Split-TurboID proximity proteome between endosomes and mitochondria in human HEK293 cells under mtDNA replication stress

The biotin ligase TurboID was split into two halves, one fused to the endosomal GTPase RAB5C and the other to the mitochondrial outer-membrane protein SAMM50, so that labelling is concentrated where endosomes meet mitochondria. To stress mtDNA replication, cells were transfected 24 hours before labelling with a K319E mutant of Twinkle, the mitochondrial DNA helicase. In replicating cells this mutant causes lysosome-dependent loss of mtDNA. HEK293 cells expressing both halves were compared with cells expressing only the SAMM50 half, with Twinkle K319E present in both groups.

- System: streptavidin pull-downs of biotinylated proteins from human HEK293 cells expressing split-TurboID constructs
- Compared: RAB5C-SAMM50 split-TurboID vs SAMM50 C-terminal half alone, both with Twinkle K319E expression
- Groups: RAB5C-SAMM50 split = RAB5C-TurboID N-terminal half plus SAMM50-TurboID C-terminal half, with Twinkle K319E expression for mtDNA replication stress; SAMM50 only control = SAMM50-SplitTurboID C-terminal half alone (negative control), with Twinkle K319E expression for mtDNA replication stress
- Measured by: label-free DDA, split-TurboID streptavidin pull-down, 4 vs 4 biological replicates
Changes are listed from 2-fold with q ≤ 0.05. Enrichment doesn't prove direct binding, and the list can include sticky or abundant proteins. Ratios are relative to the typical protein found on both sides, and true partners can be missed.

Of 984 proteins tested, 34 were enriched.

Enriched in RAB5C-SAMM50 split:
RAB5C (Ras-related protein Rab-5C): 9.4×.

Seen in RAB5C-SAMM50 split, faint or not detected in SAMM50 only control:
TFB2M (Dimethyladenosine transferase 2, mitochondrial): 4/4 replicates; LARP4B (La-related protein 4B): 4/4 replicates; OXA1L (Mitochondrial inner membrane protein OXA1L): 4/4 replicates; SNRPD2 (Small nuclear ribonucleoprotein Sm D2): 4/4 replicates; SEC23B (Protein transport protein Sec23B): 4/4 replicates; ALDH1L2 (Mitochondrial 10-formyltetrahydrofolate dehydrogenase): 4/4 replicates; EMC3 (ER membrane protein complex subunit 3): 4/4 replicates; PGD (6-phosphogluconate dehydrogenase, decarboxylating): 4/4 replicates; RTCA (RNA 3'-terminal phosphate cyclase): 4/4 replicates; UBE2M (NEDD8-conjugating enzyme Ubc12): 4/4 replicates; VPS29 (Vacuolar protein sorting-associated protein 29): 4/4 replicates; RDH11 (Retinol dehydrogenase 11): 4/4 replicates; MTPAP (Poly(A) RNA polymerase, mitochondrial): 4/4 replicates.
MYO1B (Unconventional myosin-Ib): 4/4 replicates; ITPA (Inosine triphosphate pyrophosphatase): 4/4 replicates; ARPC2 (Actin-related protein 2/3 complex subunit 2): 4/4 replicates; SEC23IP (SEC23-interacting protein): 4/4 replicates; GSR (Glutathione reductase, mitochondrial): 4/4 replicates; USP15 (Ubiquitin carboxyl-terminal hydrolase 15): 4/4 replicates; GPSM1 (G-protein-signaling modulator 1): 4/4 replicates; AP3D1 (AP-3 complex subunit delta-1): 4/4 replicates; ATAD1 (Outer mitochondrial transmembrane helix translocase): 4/4 replicates; GSTO1 (Glutathione S-transferase omega-1): 4/4 replicates; PSMD7 (26S proteasome non-ATPase regulatory subunit 7): 4/4 replicates; MARK2 (Serine/threonine-protein kinase MARK2): 4/4 replicates; MYO1E (Unconventional myosin-Ie): 4/4 replicates.
GTPBP10 (GTP-binding protein 10): 4/4 replicates; DECR1 (2,4-dienoyl-CoA reductase [(3E)-enoyl-CoA-producing], mitochondrial): 4/4 replicates; UGDH (UDP-glucose 6-dehydrogenase): 4/4 replicates; PIK3C2A (Phosphatidylinositol 4-phosphate 3-kinase C2 domain-containing subunit alpha): 4/4 replicates; TRUB1 (Pseudouridylate synthase TRUB1): 4/4 replicates; KIF1B/KIF1A (Kinesin-like protein KIF1B): 4/4 replicates; RAD50 (DNA repair protein RAD50): 4/4 replicates.

Besides the RAB5C bait, the enriched proteins include mitochondrial matrix and inner-membrane proteins such as TFB2M, MTPAP, TRUB1, ALDH1L2 and OXA1L. Their labelling suggests that matrix components become accessible to the ligase outside the mitochondrion under this stress. The retromer subunit VPS29 and the COPII component SEC23B point to vesicle trafficking machinery near these contacts.